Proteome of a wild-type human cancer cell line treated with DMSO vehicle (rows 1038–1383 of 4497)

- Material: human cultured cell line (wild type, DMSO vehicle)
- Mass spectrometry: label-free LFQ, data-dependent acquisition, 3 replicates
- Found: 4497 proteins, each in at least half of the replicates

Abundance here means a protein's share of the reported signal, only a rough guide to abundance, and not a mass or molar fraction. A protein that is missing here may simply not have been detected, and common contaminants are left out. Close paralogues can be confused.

rank	gene	accession	abundance (%)	detected_in
1038	SH3BGRL3	Q9H299	0.013	3/3
1039	UQCRH/UQCRHL	P07919	0.013	3/3
1040	ARF4	P18085	0.013	3/3
1041	SLC1A5	Q15758	0.013	3/3
1042	KLC1	Q07866	0.013	3/3
1043	PPP3CA	Q08209	0.013	3/3
1044	EIF1AX/EIF1AY	P47813	0.013	3/3
1045	FDFT1	P37268	0.013	3/3
1046	NMT1	P30419	0.013	3/3
1047	PNPT1	Q8TCS8	0.013	3/3
1048	CPSF6	Q16630	0.013	3/3
1049	RAB2A	P61019	0.013	3/3
1050	PFDN5	Q99471	0.013	3/3
1051	CEBPZ	Q03701	0.013	3/3
1052	NSDHL	Q15738	0.013	3/3
1053	SMG1	Q96Q15	0.013	3/3
1054	RAD50	Q92878	0.013	3/3
1055	SARNP	P82979	0.013	3/3
1056	AP1B1	Q10567	0.013	3/3
1057	CSNK1A1/CSNK1A1L	P48729	0.013	3/3
1058	SSR4	P51571	0.013	3/3
1059	MTPN	P58546	0.013	3/3
1060	FECH	P22830	0.013	3/3
1061	CELF1	Q92879	0.013	3/3
1062	SLC25A11	Q02978	0.013	3/3
1063	ATP1B3	P54709	0.013	3/3
1064	PGLS	O95336	0.013	3/3
1065	NDUFS3	O75489	0.013	3/3
1066	RBM17	Q96I25	0.013	3/3
1067	COPE	O14579	0.013	3/3
1068	FKBP10	Q96AY3	0.013	3/3
1069	PLRG1	O43660	0.013	3/3
1070	UGGT1	Q9NYU2	0.013	3/3
1071	BDH1	Q02338	0.013	3/3
1072	CARHSP1	Q9Y2V2	0.013	3/3
1073	HEATR1	Q9H583	0.013	3/3
1074	STAU1	O95793	0.013	3/3
1075	PPAT	Q06203	0.013	3/3
1076	CLPTM1	O96005	0.013	3/3
1077	SON	P18583	0.012	3/3
1078	CNOT1	A5YKK6	0.012	3/3
1079	MARCKS	P29966	0.012	3/3
1080	PRPS2	P11908	0.012	3/3
1081	PUS7	Q96PZ0	0.012	3/3
1082	PMPCA	Q10713	0.012	3/3
1083	NAA50	Q9GZZ1	0.012	3/3
1084	TBCD	Q9BTW9	0.012	3/3
1085	NCKAP1	Q9Y2A7	0.012	3/3
1086	DNM1L	O00429	0.012	3/3
1087	VAT1	Q99536	0.012	3/3
1088	S100A10	P60903	0.012	3/3
1089	PPP2R2A	P63151	0.012	3/3
1090	HMGCS1	Q01581	0.012	3/3
1091	LXN	Q9BS40	0.012	3/3
1092	SPTBN2	O15020	0.012	3/3
1093	ITGB1	P05556	0.012	3/3
1094	KTN1	Q86UP2	0.012	3/3
1095	EWSR1	Q01844	0.012	3/3
1096	COPS3	Q9UNS2	0.012	3/3
1097	COX6B1	P14854	0.012	3/3
1098	TUBGCP2	Q9BSJ2	0.012	3/3
1099	PGRMC1	O00264	0.012	3/3
1100	SCFD1	Q8WVM8	0.012	3/3
1101	TRMT112	Q9UI30	0.012	3/3
1102	DNAJB11	Q9UBS4	0.012	3/3
1103	UBE2M	P61081	0.012	3/3
1104	EBNA1BP2	Q99848	0.012	3/3
1105	RPS29	P62273	0.012	3/3
1106	ACP1	P24666	0.012	3/3
1107	SHTN1	A0MZ66	0.012	3/3
1108	ACSL3	O95573	0.012	3/3
1109	CTBP1	Q13363	0.012	3/3
1110	MYO1B	O43795	0.012	3/3
1111	DDT/DDTL	P30046	0.012	3/3
1112	EIF2AK2	P19525	0.012	3/3
1113	USO1	O60763	0.012	3/3
1114	PSMD9	O00233	0.012	3/3
1115	GFM1	Q96RP9	0.012	3/3
1116	COPS4	Q9BT78	0.012	3/3
1117	NXF1	Q9UBU9	0.012	3/3
1118	DDX19B	Q9UMR2	0.012	3/3
1119	SLC25A10	Q9UBX3	0.012	3/3
1120	RABEP1	Q15276	0.012	2/3
1121	SNX2	O60749	0.012	3/3
1122	VPS26A	O75436	0.012	3/3
1123	FARSA	Q9Y285	0.012	3/3
1124	PMPCB	O75439	0.012	3/3
1125	ATAD3A	Q9NVI7	0.012	3/3
1126	DPYSL2	Q16555	0.012	3/3
1127	IDH3B	O43837	0.012	3/3
1128	CHMP1A	Q9HD42	0.012	3/3
1129	DNAJC9	Q8WXX5	0.012	3/3
1130	MAPK3	P27361	0.012	3/3
1131	SURF4	O15260	0.012	3/3
1132	CYB5B	O43169	0.012	3/3
1133	NIPSNAP1	Q9BPW8	0.012	3/3
1134	IPO9	Q96P70	0.012	3/3
1135	NIT2	Q9NQR4	0.012	3/3
1136	RPA2	P15927	0.012	3/3
1137	CDV3	Q9UKY7	0.012	3/3
1138	PDLIM1	O00151	0.012	3/3
1139	ANXA11	P50995	0.011	3/3
1140	DDX27	Q96GQ7	0.011	3/3
1141	BSG	P35613	0.011	3/3
1142	NUCB1	Q02818	0.011	3/3
1143	SUMO1	P63165	0.011	3/3
1144	WDR43	Q15061	0.011	3/3
1145	LASP1	Q14847	0.011	3/3
1146	PPT1	P50897	0.011	3/3
1147	CYP51A1	Q16850	0.011	3/3
1148	ALDH1B1	P30837	0.011	3/3
1149	MRPS22	P82650	0.011	3/3
1150	CSTF1	Q05048	0.011	3/3
1151	CLPB	Q9H078	0.011	3/3
1152	SPCS2	Q15005	0.011	3/3
1153	EMD	P50402	0.011	3/3
1154	RIDA	P52758	0.011	3/3
1155	HSBP1	O75506	0.011	3/3
1156	LUC7L3	O95232	0.011	3/3
1157	MYG1	Q9HB07	0.011	3/3
1158	SMS	P52788	0.011	3/3
1159	ILVBL	A1L0T0	0.011	3/3
1160	PTMS	P20962	0.011	3/3
1161	DHPS	P49366	0.011	3/3
1162	CLPX	O76031	0.011	3/3
1163	PAFAH1B1	P43034	0.011	3/3
1164	UHRF1	Q96T88	0.011	3/3
1165	RAB8A	P61006	0.011	3/3
1166	NUBP2	Q9Y5Y2	0.011	3/3
1167	THUMPD1	Q9NXG2	0.011	3/3
1168	GSTM3	P21266	0.011	3/3
1169	ECPAS	Q5VYK3	0.011	3/3
1170	THOP1	P52888	0.011	3/3
1171	HNRNPH2	P55795	0.011	3/3
1172	POLR2A	P24928	0.011	3/3
1173	SRPRB	Q9Y5M8	0.011	3/3
1174	ERO1A	Q96HE7	0.011	3/3
1175	KPNA6	O60684	0.011	3/3
1176	AP3B1	O00203	0.011	3/3
1177	SMU1	Q2TAY7	0.011	3/3
1178	GPS1	Q13098	0.011	3/3
1179	SNRPF	P62306	0.011	3/3
1180	WDR12	Q9GZL7	0.011	3/3
1181	POP1	Q99575	0.011	3/3
1182	TPD52	P55327	0.011	3/3
1183	BLVRA	P53004	0.011	3/3
1184	ATP5PF	P18859	0.011	3/3
1185	NCAPG	Q9BPX3	0.011	3/3
1186	SRI	P30626	0.011	3/3
1187	EIF1	P41567	0.011	3/3
1188	PCYOX1	Q9UHG3	0.011	3/3
1189	ZMPSTE24	O75844	0.011	3/3
1190	RRP1B	Q14684	0.011	3/3
1191	RHOG	P84095	0.011	3/3
1192	PRKCI	P41743	0.011	3/3
1193	LONP1	P36776	0.011	3/3
1194	ACOT7	O00154	0.011	3/3
1195	PRKAR1A	P10644	0.011	3/3
1196	PYCR1	P32322	0.011	3/3
1197	LRRC47	Q8N1G4	0.011	3/3
1198	CNPY2	Q9Y2B0	0.011	3/3
1199	BMS1	Q14692	0.011	3/3
1200	TIAL1	Q01085	0.011	3/3
1201	PHF5A	Q7RTV0	0.011	3/3
1202	TUBG1/TUBG2	P23258	0.011	3/3
1203	MVD	P53602	0.011	3/3
1204	ABHD11	Q8NFV4	0.011	3/3
1205	TM9SF3	Q9HD45	0.011	3/3
1206	NUP133	Q8WUM0	0.011	3/3
1207	ARPC3	O15145	0.011	3/3
1208	NIBAN2	Q96TA1	0.011	3/3
1209	SEPHS1	P49903	0.011	3/3
1210	SNX5	Q9Y5X3	0.011	3/3
1211	NPM3	O75607	0.011	3/3
1212	EMC1	Q8N766	0.011	3/3
1213	ATP2B1	P20020	0.011	3/3
1214	DHX30	Q7L2E3	0.011	3/3
1215	CUL4A	Q13619	0.01	3/3
1216	RO60	P10155	0.01	3/3
1217	PPP6C	O00743	0.01	3/3
1218	PPID	Q08752	0.01	3/3
1219	PRKACA	P17612	0.01	3/3
1220	PPME1	Q9Y570	0.01	3/3
1221	TRIP12	Q14669	0.01	3/3
1222	ISOC2	Q96AB3	0.01	3/3
1223	PFN2	P35080	0.01	3/3
1224	RUFY1	Q96T51	0.01	3/3
1225	ARL3	P36405	0.01	3/3
1226	POLD1	P28340	0.01	3/3
1227	MORC3	Q14149	0.01	3/3
1228	BCAS2	O75934	0.01	3/3
1229	SF3A2	Q15428	0.01	3/3
1230	GTF3C1	Q12789	0.01	3/3
1231	HEATR6	Q6AI08	0.01	3/3
1232	SUCLG2	Q96I99	0.01	3/3
1233	SEH1L	Q96EE3	0.01	3/3
1234	CIRBP	Q14011	0.01	3/3
1235	CAT	P04040	0.01	3/3
1236	PPP2R5D	Q14738	0.01	3/3
1237	NUP153	P49790	0.01	3/3
1238	HMBS	P08397	0.01	3/3
1239	CHERP	Q8IWX8	0.01	3/3
1240	ARL8A	Q96BM9	0.01	3/3
1241	NDUFA4	O00483	0.01	3/3
1242	COPS6	Q7L5N1	0.01	3/3
1243	RAVER1	Q8IY67	0.01	3/3
1244	PRXL2A	Q9BRX8	0.01	3/3
1245	MESD	Q14696	0.01	3/3
1246	SUCLG1	P53597	0.01	3/3
1247	NIP7	Q9Y221	0.01	3/3
1248	NUP98	P52948	0.01	3/3
1249	SNRPB2	P08579	0.0099	3/3
1250	GORASP2	Q9H8Y8	0.0099	3/3
1251	NDUFA9	Q16795	0.0099	3/3
1252	PRRC2C	Q9Y520	0.0099	3/3
1253	GRWD1	Q9BQ67	0.0099	3/3
1254	HDAC2	Q92769	0.0099	3/3
1255	THOC3	Q96J01	0.0099	3/3
1256	TUBA1C	Q9BQE3	0.0099	3/3
1257	MGST1	P10620	0.0098	3/3
1258	RBM3	P98179	0.0098	3/3
1259	SCAMP3	O14828	0.0098	3/3
1260	TIMM50	Q3ZCQ8	0.0098	3/3
1261	NDUFS2	O75306	0.0098	3/3
1262	SUPT5H	O00267	0.0098	3/3
1263	SBDS	Q9Y3A5	0.0098	3/3
1264	PC	P11498	0.0098	3/3
1265	RFC3	P40938	0.0097	3/3
1266	BCAT2	O15382	0.0097	3/3
1267	CSK	P41240	0.0097	3/3
1268	TBL3	Q12788	0.0097	3/3
1269	HSPB8	Q9UJY1	0.0097	3/3
1270	UBE2T	Q9NPD8	0.0097	3/3
1271	RBM12	Q9NTZ6	0.0097	3/3
1272	DAZAP1	Q96EP5	0.0097	3/3
1273	CLINT1	Q14677	0.0096	3/3
1274	CLNS1A	P54105	0.0096	3/3
1275	FKBP1A	P62942	0.0096	3/3
1276	UCHL5	Q9Y5K5	0.0096	3/3
1277	FSCN1	Q16658	0.0096	3/3
1278	SRSF10	O75494	0.0096	3/3
1279	SDHB	P21912	0.0096	3/3
1280	CLTB	P09497	0.0096	3/3
1281	CRYZ	Q08257	0.0096	3/3
1282	MOGS	Q13724	0.0096	3/3
1283	EIF2B1	Q14232	0.0096	3/3
1284	BPNT1	O95861	0.0096	3/3
1285	TKFC	Q3LXA3	0.0095	3/3
1286	HECTD1	Q9ULT8	0.0095	3/3
1287	PGM2	Q96G03	0.0095	3/3
1288	SERPINB6	P35237	0.0095	3/3
1289	CHLSN	Q9BRJ6	0.0094	3/3
1290	UBE2O	Q9C0C9	0.0094	3/3
1291	MLYCD	O95822	0.0094	3/3
1292	PTPN1	P18031	0.0094	3/3
1293	RPS6KB1	P23443	0.0093	3/3
1294	CYB5A	P00167	0.0093	3/3
1295	AGK	Q53H12	0.0093	3/3
1296	DTYMK	P23919	0.0093	3/3
1297	DST	Q03001	0.0093	3/3
1298	RPA3	P35244	0.0093	3/3
1299	LYAR	Q9NX58	0.0093	3/3
1300	ATG7	O95352	0.0093	3/3
1301	DRG1	Q9Y295	0.0092	3/3
1302	RRP1	P56182	0.0092	3/3
1303	TACO1	Q9BSH4	0.0092	3/3
1304	EPS8L2	Q9H6S3	0.0092	3/3
1305	MRPL39	Q9NYK5	0.0092	3/3
1306	ME1	P48163	0.0092	3/3
1307	PRPF31	Q8WWY3	0.0092	3/3
1308	MTHFD2	P13995	0.0092	3/3
1309	APEH	P13798	0.0091	3/3
1310	CSNK2A1/CSNK2A3	P68400	0.0091	3/3
1311	MRPS9	P82933	0.0091	3/3
1312	ARPP19	P56211	0.0091	3/3
1313	DNPH1	O43598	0.0091	3/3
1314	SRRM1	Q8IYB3	0.0091	3/3
1315	ESYT2	A0FGR8	0.0091	3/3
1316	AK1	P00568	0.0091	3/3
1317	AP3D1	O14617	0.0091	3/3
1318	GNPDA1	P46926	0.0091	3/3
1319	AGR2	O95994	0.0091	3/3
1320	ZFR	Q96KR1	0.009	3/3
1321	RRM2	P31350	0.009	3/3
1322	LSM2	Q9Y333	0.009	3/3
1323	TNKS1BP1	Q9C0C2	0.009	3/3
1324	ARF6	P62330	0.009	3/3
1325	SEC23A	Q15436	0.009	3/3
1326	PSAP	P07602	0.009	3/3
1327	DYNC1LI1	Q9Y6G9	0.009	3/3
1328	RPL37	P61927	0.009	3/3
1329	NCAPH	Q15003	0.009	3/3
1330	RCN2	Q14257	0.009	3/3
1331	CIAPIN1	Q6FI81	0.0089	3/3
1332	PIP4K2C	Q8TBX8	0.0089	3/3
1333	GTF2F2	P13984	0.0089	3/3
1334	ATP5F1EP2/ATP5F1E	Q5VTU8	0.0089	3/3
1335	ATP5MF	P56134	0.0089	3/3
1336	CUL1	Q13616	0.0089	3/3
1337	HTATSF1	O43719	0.0089	3/3
1338	GNB1	P62873	0.0089	3/3
1339	SUGT1	Q9Y2Z0	0.0089	3/3
1340	CDK2	P24941	0.0089	3/3
1341	LSM4	Q9Y4Z0	0.0088	3/3
1342	NUP160	Q12769	0.0088	3/3
1343	NDUFV2	P19404	0.0088	3/3
1344	CCDC124	Q96CT7	0.0088	3/3
1345	CHMP1B	Q7LBR1	0.0088	3/3
1346	NOC2L	Q9Y3T9	0.0088	3/3
1347	BOP1	Q14137	0.0088	3/3
1348	MAT2B	Q9NZL9	0.0088	3/3
1349	SYMPK	Q92797	0.0088	3/3
1350	RAB13	P51153	0.0088	3/3
1351	DCUN1D5	Q9BTE7	0.0088	3/3
1352	RFC4	P35249	0.0088	3/3
1353	PYCARD	Q9ULZ3	0.0088	3/3
1354	HSPA14	Q0VDF9	0.0087	3/3
1355	CLTA	P09496	0.0087	3/3
1356	MANF	P55145	0.0087	3/3
1357	TM9SF2	Q99805	0.0087	3/3
1358	PDS5A	Q29RF7	0.0087	3/3
1359	KIF3B	O15066	0.0087	2/3
1360	GRHPR	Q9UBQ7	0.0087	3/3
1361	SNW1	Q13573	0.0087	3/3
1362	CISD2	Q8N5K1	0.0087	3/3
1363	MRPL37	Q9BZE1	0.0087	3/3
1364	ADNP	Q9H2P0	0.0086	3/3
1365	MIPEP	Q99797	0.0086	3/3
1366	FLOT2	Q14254	0.0086	3/3
1367	BLMH	Q13867	0.0086	3/3
1368	AK3	Q9UIJ7	0.0086	3/3
1369	EIF3J	O75822	0.0086	3/3
1370	PTGES2	Q9H7Z7	0.0086	3/3
1371	EPS15L1	Q9UBC2	0.0086	3/3
1372	RIF1	Q5UIP0	0.0085	3/3
1373	THOC2	Q8NI27	0.0085	3/3
1374	TMEM205	Q6UW68	0.0085	3/3
1375	NUP214	P35658	0.0085	3/3
1376	SCD	O00767	0.0085	3/3
1377	CARM1	Q86X55	0.0085	3/3
1378	M6PR	P20645	0.0085	3/3
1379	WDR5	P61964	0.0085	3/3
1380	GNG5	P63218	0.0085	3/3
1381	STT3B	Q8TCJ2	0.0084	3/3
1382	UQCRB	P14927	0.0084	3/3
1383	PTCD3	Q96EY7	0.0084	3/3